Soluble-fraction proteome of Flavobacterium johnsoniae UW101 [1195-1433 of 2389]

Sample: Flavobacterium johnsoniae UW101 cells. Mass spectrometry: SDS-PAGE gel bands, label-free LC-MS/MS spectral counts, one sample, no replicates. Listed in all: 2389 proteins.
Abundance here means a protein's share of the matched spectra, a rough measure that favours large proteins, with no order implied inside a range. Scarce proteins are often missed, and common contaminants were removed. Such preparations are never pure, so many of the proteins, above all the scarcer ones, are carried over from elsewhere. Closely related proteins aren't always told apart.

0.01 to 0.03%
{"symbol": "araA", "protein": "L-arabinose isomerase"}
{"symbol": "argH", "protein": "Argininosuccinate lyase"}
{"symbol": "coaBC", "protein": "Coenzyme A biosynthesis bifunctional protein CoaBC"}
{"symbol": "coaD", "protein": "Phosphopantetheine adenylyltransferase"}
{"symbol": "coaE", "protein": "Dephospho-CoA kinase"}
{"symbol": "cobT", "protein": "Nicotinate-nucleotide--dimethylbenzimidazole phosphoribosyltransferase"}
{"symbol": "Fjoh_0019", "protein": "Peptidase, subfamily S1B unassigned peptidases"}
{"symbol": "Fjoh_0035", "protein": "Asparagine synthetase B"}
{"symbol": "Fjoh_0036", "protein": "Two component transcriptional regulator, LuxR family"}
{"symbol": "Fjoh_0040", "protein": "Uncharacterized protein"}
{"symbol": "Fjoh_0050", "protein": "Hypothetical lipoprotein"}
{"symbol": "Fjoh_0052", "protein": "Phosphoribosyltransferase"}
{"symbol": "Fjoh_0078", "protein": "Putative tRNA (cytidine(34)-2'-O)-methyltransferase"}
{"symbol": "Fjoh_0091", "protein": "TonB-dependent receptor"}
{"symbol": "Fjoh_0092", "protein": "Hypothetical lipoprotein"}
{"symbol": "Fjoh_0102", "protein": "Peptidase, family S33 unassigned peptidases"}
{"symbol": "Fjoh_0103", "protein": "N-acetyltransferase domain-containing protein"}
{"symbol": "Fjoh_0116", "protein": "DUF2971 domain-containing protein"}
{"symbol": "Fjoh_0127", "protein": "Outer membrane protein beta-barrel domain-containing protein"}
{"symbol": "Fjoh_0150", "protein": "TonB-dependent receptor, plug"}
{"symbol": "Fjoh_0220", "protein": "Negative transcriptional regulator"}
{"symbol": "Fjoh_0221", "protein": "Candidate beta-glycosyltransferase Glycosyltransferase family 2"}
{"symbol": "Fjoh_0229", "protein": "histidine kinase"}
{"symbol": "Fjoh_0233", "protein": "GTP cyclohydrolase 1 type 2 homolog"}
{"symbol": "Fjoh_0264", "protein": "Hypothetical lipoprotein"}
{"symbol": "Fjoh_0269", "protein": "Isopentenyl-diphosphate delta-isomerase"}
{"symbol": "Fjoh_0275", "protein": "DUF306 domain-containing protein"}
{"symbol": "Fjoh_0284", "protein": "Alkylhydroperoxidase like protein, AhpD family"}
{"symbol": "Fjoh_0319", "protein": "Glycosyl hydrolase family 32 N-terminal domain-containing protein"}
{"symbol": "Fjoh_0324", "protein": "Methyltransferase FkbM family"}
{"symbol": "Fjoh_0331", "protein": "Glucose-1-phosphate thymidylyltransferase"}
{"symbol": "Fjoh_0333", "protein": "dTDP-4-dehydrorhamnose 3,5-epimerase"}
{"symbol": "Fjoh_0337", "protein": "NAD-dependent epimerase/dehydratase"}
{"symbol": "Fjoh_0338", "protein": "Alpha-glycosyltransferase-like protein Glycosyltransferase family 4"}
{"symbol": "Fjoh_0419", "protein": "Hemolysin"}
{"symbol": "Fjoh_0480", "protein": "Deoxyinosine 3'endonuclease (Endonuclease V)-like protein"}
{"symbol": "Fjoh_0486", "protein": "DinB-like domain-containing protein"}
{"symbol": "Fjoh_0510", "protein": "Uncharacterized protein"}
{"symbol": "Fjoh_0551", "protein": "NAD-dependent epimerase/dehydratase"}
{"symbol": "Fjoh_0637", "protein": "histidine kinase"}
{"symbol": "Fjoh_0645", "protein": "Biotin carboxyl carrier protein of acetyl-CoA carboxylase"}
{"symbol": "Fjoh_0663", "protein": "Hypothetical lipoprotein"}
{"symbol": "Fjoh_0707", "protein": "Periplasmic ligand-binding sensor protein"}
{"symbol": "Fjoh_0750", "protein": "NADAR domain-containing protein"}
{"symbol": "Fjoh_0754", "protein": "Microbial-type PARG catalytic domain-containing protein"}
{"symbol": "Fjoh_0761", "protein": "Antitoxin component YwqK of the YwqJK toxin-antitoxin module"}
{"symbol": "Fjoh_0778", "protein": "Candidate alpha-glycosidase Glycoside hydrolase family 31"}
{"symbol": "Fjoh_0821", "protein": "TonB-dependent receptor"}
{"symbol": "Fjoh_0862", "protein": "Haloacid dehalogenase domain protein hydrolase"}
{"symbol": "Fjoh_0865", "protein": "Uncharacterized protein"}
{"symbol": "Fjoh_0877", "protein": "Predicted 3'-5' exonuclease PolB-like domain-containing protein"}
{"symbol": "Fjoh_0879", "protein": "Nucleoside recognition domain protein"}
{"symbol": "Fjoh_0898", "protein": "Ankyrin"}
{"symbol": "Fjoh_0933", "protein": "Transcriptional regulator MntR"}
{"symbol": "Fjoh_0978", "protein": "Type IX secretion system membrane protein PorP/SprF"}
{"symbol": "Fjoh_0984", "protein": "Uncharacterized protein"}
{"symbol": "Fjoh_0985", "protein": "DNA polymerase III gamma/tau subunits-like protein"}
{"symbol": "Fjoh_0987", "protein": "Thioesterase superfamily protein"}
{"symbol": "Fjoh_1029", "protein": "Chain length determinant protein"}
{"symbol": "Fjoh_1039", "protein": "UDP-N-acetylglucosamine 2-epimerase"}
{"symbol": "Fjoh_1061", "protein": "GCN5-related N-acetyltransferase"}
{"symbol": "Fjoh_1078", "protein": "Probable bifunctional phospholipid/glycerol acyltransferase and transporter"}
{"symbol": "Fjoh_1081", "protein": "Beta-hydroxyacyl-(Acyl-carrier-protein) dehydratase, FabA/FabZ"}
{"symbol": "Fjoh_1085", "protein": "Possible lipoprotein carrier protein LolA"}
{"symbol": "Fjoh_1087", "protein": "3-oxoacyl-(Acyl-carrier-protein) synthase-like protein"}
{"symbol": "Fjoh_1096", "protein": "ABC transporter related, ATPase component"}
{"symbol": "Fjoh_1112", "protein": "SSS sodium solute transporter superfamily"}
{"symbol": "Fjoh_1113", "protein": "Galactose-1-phosphate uridylyltransferase"}
{"symbol": "Fjoh_1118", "protein": "non-reducing end alpha-L-arabinofuranosidase"}
{"symbol": "Fjoh_1125", "protein": "Uncharacterized protein"}
{"symbol": "Fjoh_1173", "protein": "DUF3078 domain-containing protein"}
{"symbol": "Fjoh_1176", "protein": "Fe-S metabolism associated SufE"}
{"symbol": "Fjoh_1291", "protein": "Response regulator receiver protein"}
{"symbol": "Fjoh_1294", "protein": "Vitamin K epoxide reductase domain-containing protein"}
{"symbol": "Fjoh_1309", "protein": "Short-chain dehydrogenase/reductase SDR"}
{"symbol": "Fjoh_1312", "protein": "Oxidoreductase domain protein"}
{"symbol": "Fjoh_1323", "protein": "Knr4/Smi1-like domain-containing protein"}
{"symbol": "Fjoh_1353", "protein": "Outer membrane efflux protein"}
{"symbol": "Fjoh_1417", "protein": "GHMP kinase"}
{"symbol": "Fjoh_1427", "protein": "Lipid-A-disaccharide synthase"}
{"symbol": "Fjoh_1447", "protein": "GAF domain-containing protein-like protein"}
{"symbol": "Fjoh_1511", "protein": "Methylenetetrahydrofolate reductase"}
{"symbol": "Fjoh_1594", "protein": "DUF3127 domain-containing protein"}
{"symbol": "Fjoh_1633", "protein": "Sporulation domain protein"}
{"symbol": "Fjoh_1662", "protein": "Uncharacterized protein"}
{"symbol": "Fjoh_1691", "protein": "Isoprenyl transferase"}
{"symbol": "Fjoh_1711", "protein": "3-demethylubiquinone-9 3-methyltransferase"}
{"symbol": "Fjoh_1712", "protein": "Phosphoserine phosphatase"}
{"symbol": "Fjoh_1719", "protein": "2-amino-4-hydroxy-6-hydroxymethyldihydropteridine pyrophosphokinase"}
{"symbol": "Fjoh_1741", "protein": "Glutaminyl-tRNA synthetase"}
{"symbol": "Fjoh_1743", "protein": "Uncharacterized protein"}
{"symbol": "Fjoh_1776", "protein": "O-methyltransferase, family 3"}
{"symbol": "Fjoh_1784", "protein": "Polyprenyl synthetase"}
{"symbol": "Fjoh_1789", "protein": "Outer membrane protein beta-barrel domain-containing protein"}
{"symbol": "Fjoh_1801", "protein": "Peptidase family S33"}
{"symbol": "Fjoh_1817", "protein": "Pyrrolo-quinoline quinone"}
{"symbol": "Fjoh_1827", "protein": "Peptidase S24/S26A/S26B/S26C domain-containing protein"}
{"symbol": "Fjoh_1840", "protein": "Short-chain dehydrogenase/reductase SDR"}
{"symbol": "Fjoh_1895", "protein": "ABC transporter related"}
{"symbol": "Fjoh_1897", "protein": "GSCFA domain-containing protein"}
{"symbol": "Fjoh_1913", "protein": "Peptidoglycan hydrolase"}
{"symbol": "Fjoh_2000", "protein": "Carbohydrate kinase, FGGY"}
{"symbol": "Fjoh_2004", "protein": "Beta-lactamase domain protein"}
{"symbol": "Fjoh_2113", "protein": "Diacylglycerol kinase"}
{"symbol": "Fjoh_2124", "protein": "LemA family protein"}
{"symbol": "Fjoh_2130", "protein": "Amino acid permease-associated region"}
{"symbol": "Fjoh_2146", "protein": "Esterase"}
{"symbol": "Fjoh_2199", "protein": "DNA-binding protein"}
{"symbol": "Fjoh_2222", "protein": "Ferric uptake regulation protein"}
{"symbol": "Fjoh_2224", "protein": "tRNA/rRNA methyltransferase (SpoU)"}
{"symbol": "Fjoh_2226", "protein": "Peptidase family S41-like protein"}
{"symbol": "Fjoh_2248", "protein": "TonB-dependent receptor"}
{"symbol": "Fjoh_2277", "protein": "DUF1573 domain-containing protein"}
{"symbol": "Fjoh_2280", "protein": "TonB-dependent siderophore receptor"}
{"symbol": "Fjoh_2281", "protein": "Peptidase family M1 possible nickel uptake system protein"}
{"symbol": "Fjoh_2359", "protein": "Uncharacterized protein"}
{"symbol": "Fjoh_2361", "protein": "TIGR03643 family protein"}
{"symbol": "Fjoh_2372", "protein": "Endoribonuclease L-PSP"}
{"symbol": "Fjoh_2387", "protein": "Phosphoenolpyruvate synthase"}
{"symbol": "Fjoh_2401", "protein": "CarboxypepD_reg-like domain-containing protein"}
{"symbol": "Fjoh_2417", "protein": "Sulfatase-modifying factor enzyme-like domain-containing protein"}
{"symbol": "Fjoh_2446", "protein": "HEAT repeat domain-containing protein"}
{"symbol": "Fjoh_2501", "protein": "histidine kinase"}
{"symbol": "Fjoh_2518", "protein": "Kdo domain containing protein"}
{"symbol": "Fjoh_2521", "protein": "Candidate beta-glycosyltransferase Glycosyltransferase family 2"}
{"symbol": "Fjoh_2530", "protein": "Isochorismatase hydrolase"}
{"symbol": "Fjoh_2553", "protein": "Peptide chain release factor 2"}
{"symbol": "Fjoh_2557", "protein": "Pyridoxal-5'-phosphate-dependent enzyme, beta subunit"}
{"symbol": "Fjoh_2564", "protein": "HipA-like kinase domain-containing protein"}
{"symbol": "Fjoh_2590", "protein": "Tetratricopeptide TPR_2 repeat protein"}
{"symbol": "Fjoh_2595", "protein": "Superoxide dismutase"}
{"symbol": "Fjoh_2597", "protein": "Phosphatidylserine decarboxylase related protein"}
{"symbol": "Fjoh_2599", "protein": "Lactate utilization protein B/C"}
{"symbol": "Fjoh_2624", "protein": "ThuA-like domain-containing protein"}
{"symbol": "Fjoh_2695", "protein": "Helicase ATP-binding domain-containing protein"}
{"symbol": "Fjoh_2714", "protein": "Glycoside hydrolase family 2"}
{"symbol": "Fjoh_2749", "protein": "Putative auto-transporter adhesin head GIN domain-containing protein"}
{"symbol": "Fjoh_2774", "protein": "DUF1684 domain-containing protein"}
{"symbol": "Fjoh_2787", "protein": "Tetratricopeptide TPR_2 repeat protein"}
{"symbol": "Fjoh_2797", "protein": "SnoaL-like domain-containing protein"}
{"symbol": "Fjoh_2809", "protein": "DNA primase"}
{"symbol": "Fjoh_2842", "protein": "Cyclic nucleotide-binding protein"}
{"symbol": "Fjoh_2868", "protein": "Peptidase family M1, membrane alanine aminopeptidase"}
{"symbol": "Fjoh_2883", "protein": "Uncharacterized protein"}
{"symbol": "Fjoh_2902", "protein": "Acyl-(Acyl-carrier-protein)--UDP-N-acetylglucosamine O-acyltransferase"}
{"symbol": "Fjoh_2920", "protein": "Candidate beta-D/alpha-L-glycosyltransferase Glycosyltransferase family 2"}
{"symbol": "Fjoh_2927", "protein": "Patatin"}
{"symbol": "Fjoh_2936", "protein": "PAS/PAC sensor protein"}
{"symbol": "Fjoh_2944", "protein": "Glutathione peroxidase"}
{"symbol": "Fjoh_2955", "protein": "dTTP/UTP pyrophosphatase"}
{"symbol": "Fjoh_3013", "protein": "DUF4007 domain-containing protein"}
{"symbol": "Fjoh_3137", "protein": "Anti-sigma-factor antagonist"}
{"symbol": "Fjoh_3300", "protein": "Spermine/spermidine N-acetyltransferase"}
{"symbol": "Fjoh_3345", "protein": "Efflux transporter, RND family, MFP subunit"}
{"symbol": "Fjoh_3380", "protein": "Transcriptional regulator, AraC family"}
{"symbol": "Fjoh_3468", "protein": "RNA polymerase Rpb6"}
{"symbol": "Fjoh_3473", "protein": "Metallophosphoesterase"}
{"symbol": "Fjoh_3492", "protein": "GCN5-related N-acetyltransferase"}
{"symbol": "Fjoh_3494", "protein": "Antibiotic biosynthesis monooxygenase"}
{"symbol": "Fjoh_3505", "protein": "Hypothetical lipoprotein"}
{"symbol": "Fjoh_3576", "protein": "DEAD/DEAH box helicase domain protein"}
{"symbol": "Fjoh_3728", "protein": "Uncharacterized protein"}
{"symbol": "Fjoh_3775", "protein": "Exodeoxyribonuclease 7 large subunit"}
{"symbol": "Fjoh_3826", "protein": "Short-chain dehydrogenase/reductase SDR"}
{"symbol": "Fjoh_3882", "protein": "SusC-like TonB-dependent receptor"}
{"symbol": "Fjoh_4027", "protein": "AB hydrolase-1 domain-containing protein"}
{"symbol": "Fjoh_4028", "protein": "Transcriptional regulator, LysR family"}
{"symbol": "Fjoh_4042", "protein": "Sugar binding protein/LacI transcriptional regulator"}
{"symbol": "Fjoh_4073", "protein": "DUF4272 domain-containing protein"}
{"symbol": "Fjoh_4086", "protein": "Six-hairpin glycosidase"}
{"symbol": "Fjoh_4102", "protein": "Beta-galactosidase"}
{"symbol": "Fjoh_4154", "protein": "Uncharacterized protein"}
{"symbol": "Fjoh_4183", "protein": "Glyoxalase/bleomycin resistance protein/dioxygenase"}
{"symbol": "Fjoh_4189", "protein": "YhcH/YjgK/YiaL family protein"}
{"symbol": "Fjoh_4192", "protein": "Pectate lyase superfamily protein domain-containing protein"}
{"symbol": "Fjoh_4193", "protein": "histidine kinase"}
{"symbol": "Fjoh_4198", "protein": "Beta-glucuronidase"}
{"symbol": "Fjoh_4229", "protein": "DUF4861 domain-containing protein"}
{"symbol": "Fjoh_4287", "protein": "DUF4393 domain-containing protein"}
{"symbol": "Fjoh_4394", "protein": "Restriction modification system DNA specificity domain protein"}
{"symbol": "Fjoh_4420", "protein": "Uncharacterized protein"}
{"symbol": "Fjoh_4421", "protein": "Protein tyrosine phosphatase"}
{"symbol": "Fjoh_4447", "protein": "Transcriptional regulator, Crp/Fnr family"}
{"symbol": "Fjoh_4452", "protein": "Glycine cleavage H-protein"}
{"symbol": "Fjoh_4467", "protein": "FAD:protein FMN transferase"}
{"symbol": "Fjoh_4470", "protein": "Cytochrome B561"}
{"symbol": "Fjoh_4471", "protein": "VIT family protein"}
{"symbol": "Fjoh_4472", "protein": "Metal dependent phosphohydrolase"}
{"symbol": "Fjoh_4507", "protein": "Cl-channel, voltage-gated family protein"}
{"symbol": "Fjoh_4536", "protein": "Phosphohistidine phosphatase, SixA"}
{"symbol": "Fjoh_4546", "protein": "DUF6891 domain-containing protein"}
{"symbol": "Fjoh_4565", "protein": "Major facilitator superfamily MFS_1"}
{"symbol": "Fjoh_4605", "protein": "Limiting CO2-inducible protein B/C beta carbonyic anhydrase domain-containing protein"}
{"symbol": "Fjoh_4606", "protein": "Alpha/beta hydrolase fold protein"}
{"symbol": "Fjoh_4614", "protein": "Knr4/Smi1-like domain-containing protein"}
{"symbol": "Fjoh_4622", "protein": "Caldesmon"}
{"symbol": "Fjoh_4623", "protein": "DUF306 domain-containing protein"}
{"symbol": "Fjoh_4631", "protein": "Methyltransferase type 11"}
{"symbol": "Fjoh_4680", "protein": "Uncharacterized protein"}
{"symbol": "Fjoh_4684", "protein": "Suppressor of fused-like domain-containing protein"}
{"symbol": "Fjoh_4701", "protein": "N-acetyltransferase domain-containing protein"}
{"symbol": "Fjoh_4713", "protein": "Aldehyde dehydrogenase"}
{"symbol": "Fjoh_4716", "protein": "Metalloprotease"}
{"symbol": "Fjoh_4718", "protein": "isochorismate synthase"}
{"symbol": "Fjoh_4778", "protein": "Glycosyl hydrolase, BNR repeat-containing protein"}
{"symbol": "Fjoh_4785", "protein": "TonB-dependent receptor"}
{"symbol": "Fjoh_4880", "protein": "Metal dependent phosphohydrolase"}
{"symbol": "Fjoh_4928", "protein": "Metal dependent phosphohydrolase"}
{"symbol": "Fjoh_4930", "protein": "Hypothetical lipoprotein"}
{"symbol": "Fjoh_4971", "protein": "Beta-lactamase domain protein"}
{"symbol": "Fjoh_5020", "protein": "NAD-dependent epimerase/dehydratase"}
{"symbol": "Fjoh_5039", "protein": "Threonylcarbamoyladenosine tRNA methylthiotransferase MtaB"}
{"symbol": "Fjoh_5049", "protein": "ABC transporter related"}
{"symbol": "ftsX", "protein": "Cell division protein FtsX"}
{"symbol": "guaC", "protein": "GMP reductase"}
{"symbol": "infA", "protein": "Translation initiation factor IF-1"}
{"symbol": "kdsB", "protein": "3-deoxy-manno-octulosonate cytidylyltransferase"}
{"symbol": "leuC", "protein": "3-isopropylmalate dehydratase large subunit"}
{"symbol": "miaA", "protein": "tRNA dimethylallyltransferase"}
{"symbol": "murI", "protein": "Glutamate racemase"}
{"symbol": "nadD", "protein": "Probable nicotinate-nucleotide adenylyltransferase"}
{"symbol": "pcm", "protein": "Protein-L-isoaspartate O-methyltransferase"}
{"symbol": "prmC", "protein": "Release factor glutamine methyltransferase"}
{"symbol": "pth", "protein": "Peptidyl-tRNA hydrolase"}
{"symbol": "pyrD", "protein": "Dihydroorotate dehydrogenase (quinone)"}
{"symbol": "recR", "protein": "Recombination protein RecR"}
{"symbol": "rimM", "protein": "Ribosome maturation factor RimM"}
{"symbol": "rlmN", "protein": "Probable dual-specificity RNA methyltransferase RlmN"}
{"symbol": "rplX", "protein": "Large ribosomal subunit protein uL24"}
{"symbol": "rpmA", "protein": "Large ribosomal subunit protein bL27"}
{"symbol": "rpmH", "protein": "Large ribosomal subunit protein bL34"}
{"symbol": "rpmJ", "protein": "Large ribosomal subunit protein bL36"}
{"symbol": "rpsI", "protein": "Small ribosomal subunit protein uS9"}
{"symbol": "rpsR", "protein": "Small ribosomal subunit protein bS18"}
{"symbol": "rsgA", "protein": "Small ribosomal subunit biogenesis GTPase RsgA"}
{"symbol": "rsmA", "protein": "Ribosomal RNA small subunit methyltransferase A"}
{"symbol": "tsaD", "protein": "tRNA N6-adenosine threonylcarbamoyltransferase"}
{"symbol": "wza", "protein": "Wza"}
{"symbol": "ybeY", "protein": "Endoribonuclease YbeY"}